Title: Gimap8 GTPase IMAP family member 8, Mus musculus [Q75N62]

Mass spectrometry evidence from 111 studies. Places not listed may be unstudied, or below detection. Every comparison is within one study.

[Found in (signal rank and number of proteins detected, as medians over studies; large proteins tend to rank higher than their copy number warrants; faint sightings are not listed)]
  B cells — #590 of 6000 (3 studies, 550 to 660)
  glomerular endothelial cells — #540 of 4000 (1 study)
  liver endothelial cells — #840 of 4100 (1 study)
  spleen B cells — #1100 of 5900 (2 studies, 900 to 1400)
  liver sinusoidal endothelial cells — #1200 of 6500 (1 study)
  Th2 cells — #1300 of 7200 (2 studies, 810 to 1800)
  activated splenocytes — #1100 of 5000 (1 study)
  lymph node T cells — #1400 of 7000 (1 study)
  blood myeloid cells — #1300 of 6000 (1 study)
  naive CD8+ T cells — #1200 of 4700 (2 studies, 970 to 1300)
  Th17 cells — #1400 of 6000 (1 study)
  CD4+ T cells — #1400 of 6100 (9 studies, middle half 970 to 1800)
  natural killer cells — #1200 of 4600 (2 studies, 640 to 1800)
  induced regulatory T cells — #1100 of 3800 (1 study)
  naive CD4+ T cells — #1100 of 3500 (4 studies, 400 to 1300)
  activated B cells — #1800 of 7800 (2 studies, 1300 to 2300)
  CD8+ T cells — #1700 of 6600 (13 studies, middle half 1300 to 2800)
  glomeruli — #2300 of 9700 (1 study)
  cytotoxic T cells — #2000 of 6600 (5 studies, 1700 to 2900)
  marginal zone B cells — #1700 of 4900 (1 study)
  splenic marginal zone B cells — #1700 of 4900 (1 study)
  peritoneal exudate cells — #1800 of 4700 (1 study)
  T cells — #2100 of 6100 (3 studies, 1900 to 3600)
  spleen — #2100 of 6100 (7 studies, 1200 to 3100)
  splenic CD4+ T cells — #1200 of 1700 (1 study)
  activated T cells — #1400 of 2300 (1 study)
  kidney glomerulus — #2800 of 8800 (1 study)
  γδT17 cells — #2400 of 6100 (1 study)
  peritoneal mast cells — #2200 of 4700 (1 study)
  T-cell blasts — #2100 of 4100 (1 study)
  spleen T cells — #2100 of 3300 (1 study)
  activated CD4+ T cells — #2500 of 4600 (2 studies, 2000 to 3000)
  bEnd.3 cells — #2700 of 5300 (2 studies, 2200 to 3100)
  glomerulus — #2700 of 5100 (4 studies, 1600 to 3800)
  lung — #3300 of 6600 (9 studies, middle half 2500 to 3600)
  diaphragm — #3200 of 6100 (1 study)
  skeletal muscle — #2600 of 3700 (1 study)
  heart left ventricle — #3000 of 5000 (1 study)
  forebrain — #3800 of 7600 (1 study)
  liver — #3500 of 6000 (11 studies, middle half 3200 to 4200)
  NIH-3T3 cells — #3800 of 6800 (1 study)
  colon — #4000 of 7500 (1 study)
  brain endothelial cells — #3500 of 5500 (3 studies, 1300 to 3700)
  brown adipose tissue — #3900 of 6600 (2 studies, 3300 to 4400)
  subcutaneous adipose tissue — #4400 of 8700 (1 study)
  visceral adipose tissue — #4500 of 8700 (1 study)
  kidney — #3700 of 6000 (3 studies, 2200 to 5100)
  heart — #3700 of 5900 (3 studies, 420 to 4200)
  thymus — #4300 of 7800 (3 studies, 2200 to 5300)
  striatum — #4700 of 8300 (2 studies, 3400 to 6100)
  forearm bone — #4200 of 6400 (1 study)
  brain — #4900 of 8200 (2 studies, 3700 to 6000)

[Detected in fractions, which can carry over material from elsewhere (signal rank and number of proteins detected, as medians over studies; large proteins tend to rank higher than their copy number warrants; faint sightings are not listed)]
  T-cell blasts, T-cell immunological synaptosomes — #780 of 3300 (1 study)
  brain microvessels, microvascular fragments — #1400 of 9100 (1 study)

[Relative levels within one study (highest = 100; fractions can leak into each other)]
  glomerular endothelial cells 100

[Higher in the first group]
  rapamycin vs no rapamycin, both with anti-IgM + anti-CD40 + IL-4 [primary B cells from mouse lymph nodes, activated in culture]: 2.1x (n=3)
  DSS colitis day 80 vs healthy [decellularized extracellular matrix of colon from mice]: 2.1x (n=5)
  4 weeks vs 1 week of age [spleen of C57BL/6J mice]: 3.8x (n=10)

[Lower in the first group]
  LPS + IL-4 stimulation vs naive [primary B cells from mouse lymph nodes, activated in culture]: 3x (n=3)
  activated vs naive [primary B cells from mouse lymph nodes]: 4x (n=3)
  LPS and IL-4 (24 h) vs naive [CD19+ B cells sorted from lymph nodes of adult C57BL/6 mice]: 2.1x (n=3)
  anti-CD40 + IL-4 (40 h) vs naive [B cells purified from lymph nodes of adult C57BL/6 mice]: 2.8x (n=3)
  anti-IgM (40 h) vs naive [B cells purified from lymph nodes of adult C57BL/6 mice]: 3.8x (n=3)
  anti-IgM + anti-CD40 (40 h) vs naive [B cells purified from lymph nodes of adult C57BL/6 mice]: 4.5x (n=3)
  anti-IgM + anti-CD40 + IL-4 (40 h) vs naive [B cells purified from lymph nodes of adult C57BL/6 mice]: 3.8x (n=3)
  anti-IgM + IL-4 (40 h) vs naive [B cells purified from lymph nodes of adult C57BL/6 mice]: 3.6x (n=3)
  CD3/CD28 activation for 24 h vs non-stimulated, empty vector [primary CD4+ T cells from mice transduced with an empty vector]: 1.5x (n=4)
  CD3/CD28 activation for 48 h vs non-stimulated, empty vector [primary CD4+ T cells from mice transduced with an empty vector]: 1.8x (n=4)
  CD3/CD28 stimulation for 48 h vs not stimulated, Foxk1 knockout [CD8+ T cells from wild-type mice]: 1.7x (n=4)
  Tmed6 knockdown vs control [mouse MIN6 pancreatic beta-cells]: 1.8x (n=4)
  24 h activation with anti-CD3/CD28 vs resting, young mice [naive CD4+ T cells purified from spleens of mice]: 1.7x (n=3)

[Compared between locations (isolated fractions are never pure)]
  kidney vs brain [Mus musculus]: 1.5x higher (n=2)
  liver vs brain [Mus musculus]: 1.3x higher (n=2)
  lung vs liver [Mus musculus membranes]: 4.5x higher (n=3)
  lung vs liver, ZT7 [Mus musculus nuclear extract]: 3.3x higher (n=3)
  lung vs liver, ZT10 [Mus musculus nuclear extract]: 3x higher (n=3)
  mesangial cells vs endothelial cells [Mus musculus]: quantified only in endothelial (n=5)
  podocytes vs endothelial cells [Mus musculus]: quantified only in endothelial (n=5)
  TIS vs parental cell lysate [Mus musculus T-cell blasts]: 5.5x higher (n=3)
  exosomes vs parental cell lysate [Mus musculus T-cell blasts]: 2.9x higher (n=3)
  thymus vs spleen [Mus musculus]: 1.9x lower (n=3)